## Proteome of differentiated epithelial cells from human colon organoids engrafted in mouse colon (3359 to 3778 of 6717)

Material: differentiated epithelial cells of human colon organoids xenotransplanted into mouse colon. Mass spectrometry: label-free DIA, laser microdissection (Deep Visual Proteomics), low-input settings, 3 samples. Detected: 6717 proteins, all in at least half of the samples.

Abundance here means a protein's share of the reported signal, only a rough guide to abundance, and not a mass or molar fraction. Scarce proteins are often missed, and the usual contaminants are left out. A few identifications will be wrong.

rank	gene	name	share (ppm)	seen in
3359	MSLN	Mesothelin	34	2/3
3360	YIPF4	Protein YIPF4	34	3/3
3361	KPNA3	Importin subunit alpha-4	34	3/3
3362	MYL6B	Myosin light chain 6B	34	3/3
3363	CHLSN	Protein cholesin	34	3/3
3364	TCF20	Transcription factor 20	34	3/3
3365	MRC2	C-type mannose receptor 2	34	2/3
3366	EXOSC3	Exosome complex component RRP40	34	3/3
3367	PLS3	Plastin-3	34	3/3
3368	STK26	Serine/threonine-protein kinase 26	34	3/3
3369	CERS2	Ceramide synthase 2	34	3/3
3370	ZG16B	Pancreatic adenocarcinoma up-regulated factor	34	3/3
3371	PCM1	Pericentriolar material 1 protein	34	3/3
3372	ARHGAP27	Rho GTPase-activating protein 27	34	3/3
3373	CCNK	Cyclin-K	34	3/3
3374	RPS6KA4	Ribosomal protein S6 kinase alpha-4	34	3/3
3375	NOL4L	Nucleolar protein 4-like	34	3/3
3376	TMED3	Transmembrane emp24 domain-containing protein 3	34	3/3
3377	TOR1B	Torsin-1B	34	3/3
3378	BIN1	Myc box-dependent-interacting protein 1	34	3/3
3379	DNAAF5	Dynein axonemal assembly factor 5	34	3/3
3380	CETN2	Centrin-2	34	3/3
3381	RNF214	RING finger protein 214	34	3/3
3382	COMMD5	COMM domain-containing protein 5	34	3/3
3383	RFC4	Replication factor C subunit 4	34	3/3
3384	DFFA	DNA fragmentation factor subunit alpha	34	3/3
3385	TEX264	Testis-expressed protein 264	34	3/3
3386	RNASEH2C	Ribonuclease H2 subunit C	34	3/3
3387	SAFB2	Scaffold attachment factor B2	34	3/3
3388	PHYH	Phytanoyl-CoA dioxygenase, peroxisomal	34	3/3
3389	HECTD1	E3 ubiquitin-protein ligase HECTD1	34	3/3
3390	F3	Tissue factor	34	3/3
3391	TBC1D2	TBC1 domain family member 2A	34	3/3
3392	GLCE	D-glucuronyl C5-epimerase	34	3/3
3393	VPS11	Vacuolar protein sorting-associated protein 11 homolog	34	3/3
3394	PATL1	Protein PAT1 homolog 1	34	3/3
3395	C2CD5	C2 domain-containing protein 5	34	3/3
3396	ELP1	Elongator complex protein 1	34	3/3
3397	TSC22D4	TSC22 domain family protein 4	34	3/3
3398	STK38	Serine/threonine-protein kinase 38	34	3/3
3399	LRSAM1	E3 ubiquitin-protein ligase LRSAM1	34	3/3
3400	CEMIP2	Cell surface hyaluronidase CEMIP2	34	3/3
3401	CUL4A	Cullin-4A	33	3/3
3402	CREG1	Protein CREG1	33	2/3
3403	INPPL1	Phosphatidylinositol 3,4,5-trisphosphate 5-phosphatase 2	33	3/3
3404	LSM14A	Protein LSM14 homolog A	33	3/3
3405	MCEE	Methylmalonyl-CoA epimerase, mitochondrial	33	3/3
3406	BAG3	BAG family molecular chaperone regulator 3	33	3/3
3407	PUS1	Pseudouridylate synthase 1 homolog	33	3/3
3408	SMPD4	Sphingomyelin phosphodiesterase 4	33	3/3
3409	STS	Steryl-sulfatase	33	3/3
3410	DPH2	2-(3-amino-3-carboxypropyl)histidine synthase subunit 2	33	3/3
3411	THOC1	THO complex subunit 1	33	3/3
3412	FERMT3	Fermitin family homolog 3	33	3/3
3413	PIGT	GPI-anchor transamidase component PIGT	33	3/3
3414	SUPV3L1	ATP-dependent RNA helicase SUPV3L1, mitochondrial	33	3/3
3415	CBFB	Core-binding factor subunit beta	33	3/3
3416	GOLGA7	Golgin subfamily A member 7	33	3/3
3417	SH3PXD2B	SH3 and PX domain-containing protein 2B	33	3/3
3418	CHAC2	Glutathione-specific gamma-glutamylcyclotransferase 2	33	3/3
3419	FAT1	Protocadherin Fat 1	33	3/3
3420	URB1	Nucleolar pre-ribosomal-associated protein 1	33	3/3
3421	AKT1S1	Proline-rich AKT1 substrate 1	33	3/3
3422	GRWD1	Glutamate-rich WD repeat-containing protein 1	33	3/3
3423	ARHGEF5	Rho guanine nucleotide exchange factor 5	33	3/3
3424	ALDH1L1	Cytosolic 10-formyltetrahydrofolate dehydrogenase	33	3/3
3425	SEL1L	Protein sel-1 homolog 1	33	3/3
3426	PDCL3	Phosducin-like protein 3	33	3/3
3427	NUP37	Nucleoporin Nup37	33	3/3
3428	PRAG1	Inactive tyrosine-protein kinase PRAG1	33	3/3
3429	HSBP1	Heat shock factor-binding protein 1	33	3/3
3430	IRF3	Interferon regulatory factor 3	33	3/3
3431	ARHGEF11	Rho guanine nucleotide exchange factor 11	33	3/3
3432	SECISBP2L	Selenocysteine insertion sequence-binding protein 2-like	33	2/3
3433	DNAJC17	DnaJ homolog subfamily C member 17	33	3/3
3434	TMEM179B	Transmembrane protein 179B	33	3/3
3435	TFIP11	Tuftelin-interacting protein 11	33	3/3
3436	NARS2	Asparaginyl-tRNA synthetase	33	3/3
3437	STK4	Serine/threonine-protein kinase 4	33	3/3
3438	RTF1	RNA polymerase-associated protein RTF1 homolog	33	3/3
3439	MTOR	Serine/threonine-protein kinase mTOR	33	3/3
3440	PAK4	Serine/threonine-protein kinase PAK 4	33	3/3
3441	ARHGEF18	Rho guanine nucleotide exchange factor 18	33	3/3
3442	DNAJA3	DnaJ homolog subfamily A member 3, mitochondrial	33	3/3
3443	ENOSF1	Mitochondrial enolase superfamily member 1	33	3/3
3444	PLSCR1	Phospholipid scramblase 1	33	3/3
3445	ARHGEF2	Rho guanine nucleotide exchange factor 2	33	3/3
3446	PARN	Poly(A)-specific ribonuclease PARN	33	3/3
3447	PDXP	Chronophin	33	3/3
3448	UBR1	E3 ubiquitin-protein ligase UBR1	33	3/3
3449	MTX1	Metaxin-1	33	3/3
3450	PTER	N-acetyltaurine hydrolase	33	3/3
3451	OSGEP	tRNA N6-adenosine threonylcarbamoyltransferase	33	3/3
3452	UBLCP1	Ubiquitin-like domain-containing CTD phosphatase 1	33	3/3
3453	EFL1	Elongation factor-like GTPase 1	33	3/3
3454	ARID1A	AT-rich interactive domain-containing protein 1A	33	3/3
3455	ZW10	Centromere/kinetochore protein zw10 homolog	33	3/3
3456	RIOK3	Serine/threonine-protein kinase RIO3	33	2/3
3457	BAG5	BAG family molecular chaperone regulator 5	33	3/3
3458	DHTKD1	2-oxoadipate dehydrogenase complex component E1	33	3/3
3459	MKKS	Alternative protein MKKS	33	3/3
3460	PTK2	Focal adhesion kinase 1	33	3/3
3461	PPP1R8	Nuclear inhibitor of protein phosphatase 1	33	3/3
3462	PGGT1B	Geranylgeranyl transferase type-1 subunit beta	33	3/3
3463	PAPOLA	Poly(A) polymerase alpha	33	3/3
3464	CAMK1	Calcium/calmodulin-dependent protein kinase type 1	33	3/3
3465	CZIB	CXXC motif containing zinc binding protein	33	3/3
3466	SYTL2	Synaptotagmin-like protein 2	33	3/3
3467	MPI	Mannose-6-phosphate isomerase	33	3/3
3468	CRACR2A	EF-hand calcium-binding domain-containing protein 4B	33	3/3
3469	EPN1	Epsin-1	33	3/3
3470	RABGAP1	Rab GTPase-activating protein 1	33	3/3
3471	SCRN2	Secernin-2	33	3/3
3472	THOC5	THO complex subunit 5	33	3/3
3473	CHD2	Chromodomain-helicase-DNA-binding protein 2	33	3/3
3474	ATRIP	ATR-interacting protein	33	3/3
3475	MFAP4	Microfibril-associated glycoprotein 4	33	3/3
3476	MOB2	MOB kinase activator 2	33	3/3
3477	MAN2B1	Lysosomal alpha-mannosidase	33	3/3
3478	PCIF1	mRNA (2'-O-methyladenosine-N(6)-)-methyltransferase	32	3/3
3479	DMKN	Dermokine	32	3/3
3480	MAOB	Amine oxidase [flavin-containing] B	32	3/3
3481	SLC39A7	Zinc transporter SLC39A7	32	3/3
3482	SPATS2L	SPATS2-like protein	32	3/3
3483	WDR44	WD repeat-containing protein 44	32	3/3
3484	TMEM165	Putative divalent cation/proton antiporter TMEM165	32	3/3
3485	USP24	Ubiquitin carboxyl-terminal hydrolase 24	32	3/3
3486	RNMT	mRNA cap guanine-N(7) methyltransferase	32	3/3
3487	MSRB2	Methionine-R-sulfoxide reductase B2, mitochondrial	32	3/3
3488	XRCC1	DNA repair protein XRCC1	32	3/3
3489	FBN2	Fibrillin-2	32	3/3
3490	RABL3	Rab-like protein 3	32	3/3
3491	MT-ND4	NADH-ubiquinone oxidoreductase chain 4	32	3/3
3492	XDH	Xanthine dehydrogenase/oxidase	32	3/3
3493	STRIP1	Striatin-interacting protein 1	32	3/3
3494	HS1BP3	HCLS1-binding protein 3	32	3/3
3495	CAMK1D	Calcium/calmodulin-dependent protein kinase type 1D	32	3/3
3496	POLDIP3	Polymerase delta-interacting protein 3	32	3/3
3497	CHRAC1	Chromatin accessibility complex protein 1	32	3/3
3498	ARFGEF3	Brefeldin A-inhibited guanine nucleotide-exchange protein 3	32	3/3
3499	TRIP11	Thyroid receptor-interacting protein 11	32	3/3
3500	PTPRA	Receptor-type tyrosine-protein phosphatase alpha	32	3/3
3501	MON2	Protein MON2 homolog	32	3/3
3502	DMBT1	Scavenger receptor cysteine-rich domain-containing protein DMBT1	32	3/3
3503	ZNF598	E3 ubiquitin-protein ligase ZNF598	32	3/3
3504	OTULINL	Inactive ubiquitin thioesterase OTULINL	32	3/3
3505	COQ10B	Coenzyme Q-binding protein COQ10 homolog B, mitochondrial	32	3/3
3506	NUDT8	Mitochondrial coenzyme A diphosphatase NUDT8	32	3/3
3507	ACTR1B	Beta-centractin	32	3/3
3508	FMR1	Fragile X messenger ribonucleoprotein 1	32	3/3
3509	ARAF	Serine/threonine-protein kinase A-Raf	32	3/3
3510	SUOX	Sulfite oxidase, mitochondrial	32	3/3
3511	STAM	Signal transducing adapter molecule 1	32	3/3
3512	CTNNA2	Catenin alpha-2	32	3/3
3513	EIF4EBP1	Eukaryotic translation initiation factor 4E-binding protein 1	32	3/3
3514	GPKOW	G-patch domain and KOW motifs-containing protein	32	3/3
3515	TPRN	Taperin	32	3/3
3516	PPRC1	Peroxisome proliferator-activated receptor gamma coactivator-related protein 1	32	3/3
3517	SNW1	SNW domain-containing protein 1	32	3/3
3518	POLR3A	DNA-directed RNA polymerase III subunit RPC1	32	3/3
3519	BABAM2	BRISC and BRCA1-A complex member 2	32	3/3
3520	PHLDB1	Pleckstrin homology-like domain family B member 1	32	3/3
3521	RALGAPA2	Ral GTPase-activating protein subunit alpha-2	32	3/3
3522	PIGK	GPI-anchor transamidase	32	3/3
3523	HAT1	Histone acetyltransferase type B catalytic subunit	32	3/3
3524	RGS10	Regulator of G-protein signaling 10	32	3/3
3525	ABCB8	Mitochondrial potassium channel ATP-binding subunit	32	3/3
3526	PPP1R11	E3 ubiquitin-protein ligase PPP1R11	32	3/3
3527	RAB3GAP1	Rab3 GTPase-activating protein catalytic subunit	32	3/3
3528	FAM114A2	Protein FAM114A2	32	3/3
3529	MPO	Myeloperoxidase	32	3/3
3530	PPP1R10	Serine/threonine-protein phosphatase 1 regulatory subunit 10	32	3/3
3531	ATXN3	Ataxin-3	32	3/3
3532	GCAT	2-amino-3-ketobutyrate coenzyme A ligase, mitochondrial	32	3/3
3533	DCP1A	mRNA-decapping enzyme 1A	32	3/3
3534	UBA7	Ubiquitin-like modifier-activating enzyme 7	32	3/3
3535	PM20D2	Xaa-Arg dipeptidase	32	3/3
3536	PDE4DIP	Myomegalin	32	3/3
3537	DHX30	ATP-dependent RNA helicase DHX30	32	3/3
3538	COPZ2	Coatomer subunit zeta-2	32	2/3
3539	CHST5	Carbohydrate sulfotransferase 5	32	3/3
3540	QPCT	Glutaminyl-peptide cyclotransferase	32	3/3
3541	KDM3B	Lysine-specific demethylase 3B	32	3/3
3542	DDX28	Probable ATP-dependent RNA helicase DDX28	32	3/3
3543	ODR4	Protein odr-4 homolog	32	3/3
3544	WDR13	WD repeat-containing protein 13	32	3/3
3545	C6orf132	Uncharacterized protein C6orf132	32	3/3
3546	ARL6IP4	ADP-ribosylation factor-like protein 6-interacting protein 4	32	3/3
3547	ALG9	Alpha-1,2-mannosyltransferase ALG9	31	3/3
3548	ZNF703	Zinc finger protein 703	31	3/3
3549	ARHGEF12	Rho guanine nucleotide exchange factor 12	31	3/3
3550	TRAM1	Translocating chain-associated membrane protein 1	31	3/3
3551	UBXN7	UBX domain-containing protein 7	31	3/3
3552	CNOT10	CCR4-NOT transcription complex subunit 10	31	3/3
3553	AHDC1	Transcription factor Gibbin	31	3/3
3554	ECHDC2	Enoyl-CoA hydratase domain-containing protein 2, mitochondrial	31	3/3
3555	CUL2	Cullin-2	31	3/3
3556	STXBP5	Syntaxin-binding protein 5	31	3/3
3557	DNMT1	DNA (cytosine-5)-methyltransferase 1	31	3/3
3558	CUX1	Protein CASP	31	3/3
3559	DHRS7B	Dehydrogenase/reductase SDR family member 7B	31	3/3
3560	YY1	Transcriptional repressor protein YY1	31	3/3
3561	BAIAP2	BAR/IMD domain-containing adapter protein 2	31	3/3
3562	CA1	Carbonic anhydrase 1	31	2/3
3563	USP25	Ubiquitin carboxyl-terminal hydrolase 25	31	3/3
3564	CLPB	Mitochondrial disaggregase	31	3/3
3565	CRYM	Ketimine reductase mu-crystallin	31	3/3
3566	LMCD1	LIM and cysteine-rich domains protein 1	31	3/3
3567	PHYKPL	5-phosphohydroxy-L-lysine phospho-lyase	31	3/3
3568	CBX1	Chromobox protein homolog 1	31	3/3
3569	SNIP1	Smad nuclear-interacting protein 1	31	3/3
3570	ZNF800	Zinc finger protein 800	31	2/3
3571	ATP8A1	Phospholipid-transporting ATPase IA	31	3/3
3572	CCDC93	Coiled-coil domain-containing protein 93	31	3/3
3573	TRIP12	E3 ubiquitin-protein ligase TRIP12	31	3/3
3574	GOLGA1	Golgin subfamily A member 1	31	3/3
3575	SYVN1	E3 ubiquitin-protein ligase synoviolin	31	3/3
3576	PUS7	Pseudouridylate synthase 7 homolog	31	3/3
3577	WDR48	WD repeat-containing protein 48	31	3/3
3578	EARS2	Nondiscriminating glutamyl-tRNA synthetase EARS2, mitochondrial	31	3/3
3579	SH3BP4	SH3 domain-binding protein 4	31	3/3
3580	FOXK1	Forkhead box protein K1	31	3/3
3581	ATP2B3	Plasma membrane calcium-transporting ATPase 3	31	3/3
3582	ASAP2	Arf-GAP with SH3 domain, ANK repeat and PH domain-containing protein 2	31	3/3
3583	TUBGCP2	Gamma-tubulin complex component 2	31	3/3
3584	SGTA	Small glutamine-rich tetratricopeptide repeat-containing protein alpha	31	3/3
3585	PNPLA4	Patatin-like phospholipase domain-containing protein 4	31	3/3
3586	PYCR2	Pyrroline-5-carboxylate reductase 2	31	3/3
3587	PTPRF	Receptor-type tyrosine-protein phosphatase F	31	3/3
3588	CDH13	Cadherin-13	31	3/3
3589	PLEKHA5	Pleckstrin homology domain-containing family A member 5	31	3/3
3590	RFC2	Replication factor C subunit 2	31	3/3
3591	MAPRE3	Microtubule-associated protein RP/EB family member 3	31	3/3
3592	WDR43	WD repeat-containing protein 43	31	3/3
3593	NKRF	NF-kappa-B-repressing factor	31	3/3
3594	PCTP	Phosphatidylcholine transfer protein	31	3/3
3595	RMND5A	E3 ubiquitin-protein transferase RMND5A	31	2/3
3596	RTN4IP1	NAD(P)H oxidoreductase RTN4IP1, mitochondrial	31	3/3
3597	TMEM263	Transmembrane protein 263	31	3/3
3598	RAB43	Ras-related protein Rab-43	31	3/3
3599	UFSP2	Ufm1-specific protease 2	31	3/3
3600	CCDC9	Coiled-coil domain-containing protein 9	31	3/3
3601	CTSV	Cathepsin L2	31	2/3
3602	PLOD2	Procollagen-lysine,2-oxoglutarate 5-dioxygenase 2	31	3/3
3603	KIF1C	Kinesin-like protein KIF1C	31	3/3
3604	DPP7	Dipeptidyl peptidase 2	31	3/3
3605	COA7	Cytochrome c oxidase assembly factor 7	31	3/3
3606	ORM1	Alpha-1-acid glycoprotein 1	31	2/3
3607	RIC8A	Chaperone Ric-8A	31	3/3
3608	SLC38A10	Solute carrier family 38 member 10	31	3/3
3609	IVL	Involucrin	31	2/3
3610	MIEN1	Migration and invasion enhancer 1	31	3/3
3611	UBXN6	UBX domain-containing protein 6	30	3/3
3612	PPAT	Amidophosphoribosyltransferase	30	3/3
3613	SNX18	Sorting nexin-18	30	3/3
3614	EHBP1L1	EH domain-binding protein 1-like protein 1	30	3/3
3615	HAAO	3-hydroxyanthranilate 3,4-dioxygenase	30	2/3
3616	GSK3B	Glycogen synthase kinase-3 beta	30	3/3
3617	PSME3IP1	PSME3-interacting protein	30	3/3
3618	SLC9A1	Sodium/hydrogen exchanger 1	30	3/3
3619	RNF185	E3 ubiquitin-protein ligase RNF185	30	2/3
3620	BCAR1	Breast cancer anti-estrogen resistance protein 1	30	3/3
3621	SCYL2	SCY1-like protein 2	30	3/3
3622	IGSF3	Immunoglobulin superfamily member 3	30	3/3
3623	LAMA1	Laminin subunit alpha-1	30	3/3
3624	CTPS2	CTP synthase 2	30	3/3
3625	RIPK1	Receptor-interacting serine/threonine-protein kinase 1	30	3/3
3626	COBLL1	Cordon-bleu protein-like 1	30	3/3
3627	AFG2A	ATPase family gene 2 protein homolog A	30	3/3
3628	RILPL1	RILP-like protein 1	30	3/3
3629	DAP	Death-associated protein 1	30	3/3
3630	USP47	Ubiquitin carboxyl-terminal hydrolase 47	30	3/3
3631	PRMT3	Protein arginine N-methyltransferase 3	30	3/3
3632	SMIM20	Small integral membrane protein 20	30	3/3
3633	MUC5B	Mucin-5B	30	2/3
3634	TGFB1I1	Transforming growth factor beta-1-induced transcript 1 protein	30	3/3
3635	MARF1	Meiosis regulator and mRNA stability factor 1	30	3/3
3636	VSIG2	V-set and immunoglobulin domain-containing protein 2	30	3/3
3637	MGAT2	Alpha-1,6-mannosyl-glycoprotein 2-beta-N-acetylglucosaminyltransferase	30	3/3
3638	PEX11B	Peroxisomal membrane protein 11B	30	3/3
3639	KRR1	KRR1 small subunit processome component homolog	30	3/3
3640	ABCA9	ATP-binding cassette sub-family A member 9	30	3/3
3641	GPR89A/GPR89B	Golgi pH regulator A	30	3/3
3642	RALGAPB	Ral GTPase-activating protein subunit beta	30	3/3
3643	SAT2	Thialysine N-epsilon-acetyltransferase	30	3/3
3644	NOSTRIN	Nostrin	30	3/3
3645	STAT5B	Signal transducer and activator of transcription 5B	30	3/3
3646	PLD1	Phospholipase D1	30	3/3
3647	FAHD2A	Oxaloacetate tautomerase FAHD2A, mitochondrial	30	3/3
3648	WDR83	WD repeat domain-containing protein 83	30	3/3
3649	RCN3	Reticulocalbin-3	30	3/3
3650	INTS3	Integrator complex subunit 3	30	3/3
3651	SYTL1	Synaptotagmin-like protein 1	30	3/3
3652	SPTBN2	Spectrin beta chain, non-erythrocytic 2	30	3/3
3653	BEST2	Bestrophin-2a	30	2/3
3654	CDC42EP4	Cdc42 effector protein 4	30	3/3
3655	EI24	Etoposide-induced protein 2.4 homolog	30	3/3
3656	EMG1	Ribosomal RNA small subunit methyltransferase NEP1	30	3/3
3657	VPS39	Vam6/Vps39-like protein	30	3/3
3658	OSGEPL1	tRNA N6-adenosine threonylcarbamoyltransferase, mitochondrial	30	3/3
3659	CNOT2	CCR4-NOT transcription complex subunit 2	30	3/3
3660	WNK1	Serine/threonine-protein kinase WNK1	30	3/3
3661	CNOT6L	CCR4-NOT transcription complex subunit 6-like	30	3/3
3662	CCNB1	G2/mitotic-specific cyclin-B1	30	3/3
3663	STX5	Syntaxin-5	30	3/3
3664	NSUN4	5-cytosine rRNA methyltransferase NSUN4	30	3/3
3665	GUF1	Translation factor GUF1, mitochondrial	30	3/3
3666	PPP1R13L	RelA-associated inhibitor	30	3/3
3667	FRK	Tyrosine-protein kinase FRK	30	3/3
3668	EIF2AK2	Interferon-induced, double-stranded RNA-activated protein kinase	30	3/3
3669	TFCP2	Alpha-globin transcription factor CP2	30	3/3
3670	ZMIZ1	Zinc finger MIZ domain-containing protein 1	30	3/3
3671	SURF1	Surfeit locus protein 1	30	3/3
3672	UBQLN2	Ubiquilin-2	30	3/3
3673	LACTB2	Endoribonuclease LACTB2	30	3/3
3674	NAA25	N-alpha-acetyltransferase 25, NatB auxiliary subunit	30	3/3
3675	DHX40	Probable ATP-dependent RNA helicase DHX40	30	2/3
3676	CYGB	Cytoglobin	30	2/3
3677	MGME1	Mitochondrial genome maintenance exonuclease 1	30	3/3
3678	CPSF2	Cleavage and polyadenylation specificity factor subunit 2	30	3/3
3679	SLC30A9	Proton-coupled zinc antiporter SLC30A9, mitochondrial	30	3/3
3680	NIPBL	Nipped-B-like protein	30	3/3
3681	NELFA	Negative elongation factor A	30	3/3
3682	MAPK9	Mitogen-activated protein kinase 9	30	3/3
3683	SCLY	Selenocysteine lyase	30	3/3
3684	LPCAT4	Lysophospholipid acyltransferase LPCAT4	30	3/3
3685	TCF25	Ribosome quality control complex subunit TCF25	30	3/3
3686	CFAP20	Cilia- and flagella-associated protein 20	30	3/3
3687	GPR107	Protein GPR107	30	3/3
3688	LDHAL6B	L-lactate dehydrogenase A-like 6B	30	3/3
3689	FIP1L1	Pre-mRNA 3'-end-processing factor FIP1	30	3/3
3690	PTGS1	Prostaglandin G/H synthase 1	30	3/3
3691	CNNM3	Metal transporter CNNM3	30	3/3
3692	HGD	Homogentisate 1,2-dioxygenase	30	3/3
3693	PCP4	Calmodulin regulator protein PCP4	30	3/3
3694	WDR55	WD repeat-containing protein 55	30	3/3
3695	GCHFR	GTP cyclohydrolase 1 feedback regulatory protein	30	3/3
3696	ADAM9	Disintegrin and metalloproteinase domain-containing protein 9	30	3/3
3697	WDR12	Ribosome biogenesis protein WDR12	30	3/3
3698	TXNIP	Thioredoxin-interacting protein	30	3/3
3699	XPOT	Exportin-T	30	3/3
3700	WDR36	WD repeat-containing protein 36	30	3/3
3701	NOP53	Ribosome biogenesis protein NOP53	30	3/3
3702	NUP188	Nucleoporin NUP188	30	3/3
3703	MAML1	Mastermind-like protein 1	30	3/3
3704	SORBS2	Sorbin and SH3 domain-containing protein 2	30	3/3
3705	MMTAG2	Multiple myeloma tumor-associated protein 2	30	3/3
3706	WASHC5	WASH complex subunit 5	30	3/3
3707	DYSF	Dysferlin	30	3/3
3708	ADAP1	Arf-GAP with dual PH domain-containing protein 1	30	3/3
3709	MRPL48	Large ribosomal subunit protein mL48	30	3/3
3710	ALOX5	Polyunsaturated fatty acid 5-lipoxygenase	29	3/3
3711	PLOD1	Procollagen-lysine,2-oxoglutarate 5-dioxygenase 1	29	3/3
3712	MYO1G	Unconventional myosin-Ig	29	3/3
3713	POFUT1	GDP-fucose protein O-fucosyltransferase 1	29	3/3
3714	IMPDH1	Inosine-5'-monophosphate dehydrogenase 1	29	3/3
3715	SDSL	Serine dehydratase-like	29	3/3
3716	PPIL4	Peptidyl-prolyl cis-trans isomerase-like 4	29	3/3
3717	LSM1	U6 snRNA-associated Sm-like protein LSm1	29	3/3
3718	LY75	Lymphocyte antigen 75	29	3/3
3719	NCAPD2	Condensin complex subunit 1	29	3/3
3720	A0A1B0GUL7	Protein kinase domain-containing protein	29	3/3
3721	NCAPD3	Condensin-2 complex subunit D3	29	3/3
3722	TMEM192	Transmembrane protein 192	29	3/3
3723	PIH1D1	PIH1 domain-containing protein 1	29	3/3
3724	DOCK5	Dedicator of cytokinesis protein 5	29	3/3
3725	SCAF8	SR-related and CTD-associated factor 8	29	3/3
3726	DHX16	Pre-mRNA-splicing factor ATP-dependent RNA helicase DHX16	29	3/3
3727	NUP210	Nuclear pore membrane glycoprotein 210	29	3/3
3728	CDK18	Cyclin-dependent kinase 18	29	3/3
3729	CEP290	Centrosomal protein of 290 kDa	29	3/3
3730	YIPF6	Protein YIPF6	29	3/3
3731	VMP1	Vacuole membrane protein 1	29	3/3
3732	GYG1	Glycogenin-1	29	3/3
3733	INPP1	Inositol polyphosphate 1-phosphatase	29	3/3
3734	STRBP	Spermatid perinuclear RNA-binding protein	29	3/3
3735	AIFM2	Ferroptosis suppressor protein 1	29	3/3
3736	NCKAP1L	Nck-associated protein 1-like	29	3/3
3737	SCEL	Sciellin	29	3/3
3738	MAD1L1	Mitotic spindle assembly checkpoint protein MAD1	29	3/3
3739	NDUFAF4	NADH dehydrogenase [ubiquinone] 1 alpha subcomplex assembly factor 4	29	3/3
3740	CYBA	Cytochrome b-245 light chain	29	3/3
3741	TNIK	TRAF2 and NCK-interacting protein kinase	29	3/3
3742	RAB32	Ras-related protein Rab-32	29	3/3
3743	TRIP4	Activating signal cointegrator 1	29	3/3
3744	BSCL2	Seipin	29	3/3
3745	BOP1	Ribosome biogenesis protein BOP1	29	3/3
3746	DDX47	Probable ATP-dependent RNA helicase DDX47	29	3/3
3747	WDR81	WD repeat-containing protein 81	29	3/3
3748	COX15	Heme A synthase COX15	29	3/3
3749	VMA12	Vacuolar ATPase assembly protein VMA12	29	3/3
3750	RRAS2	Ras-related protein R-Ras2	29	3/3
3751	LCMT1	Leucine carboxyl methyltransferase 1	29	3/3
3752	AURKA	Aurora kinase A	29	3/3
3753	CDC42BPG	Serine/threonine-protein kinase MRCK gamma	29	3/3
3754	CASD1	N-acetylneuraminate (7)9-O-acetyltransferase	29	3/3
3755	PWP1	Periodic tryptophan protein 1 homolog	29	3/3
3756	SNF8	Vacuolar-sorting protein SNF8	29	3/3
3757	PPP3CB	Serine/threonine-protein phosphatase 2B catalytic subunit beta isoform	29	3/3
3758	MED4	Mediator of RNA polymerase II transcription subunit 4	29	3/3
3759	ATP2B4	Plasma membrane calcium-transporting ATPase 4	29	3/3
3760	PRTFDC1	Phosphoribosyltransferase domain-containing protein 1	29	3/3
3761	LSG1	Large subunit GTPase 1 homolog	29	3/3
3762	MFGE8	Lactadherin	29	2/3
3763	GATAD2B	Transcriptional repressor p66-beta	29	3/3
3764	SEPTIN10	Septin-10	29	3/3
3765	PDP1	[Pyruvate dehydrogenase [acetyl-transferring]]-phosphatase 1, mitochondrial	29	3/3
3766	TBC1D9B	TBC1 domain family member 9B	29	3/3
3767	CSNK1G3	Casein kinase I isoform gamma-3	29	3/3
3768	RBM27	RNA-binding protein 27	29	3/3
3769	ARL15	ADP-ribosylation factor-like protein 15	29	3/3
3770	TK1	Thymidine kinase, cytosolic	29	3/3
3771	CELF2	CUGBP Elav-like family member 2	29	3/3
3772	FAM177A1	Protein FAM177A1	29	3/3
3773	EXOSC6	Exosome complex component MTR3	29	3/3
3774	NUDT12	NAD-capped RNA hydrolase NUDT12	29	3/3
3775	MLF2	Myeloid leukemia factor 2	29	3/3
3776	KEAP1	Kelch-like ECH-associated protein 1	29	3/3
3777	GIT2	ARF GTPase-activating protein GIT2	29	3/3
3778	BUD23	18S rRNA (guanine-N(7))-methyltransferase	29	3/3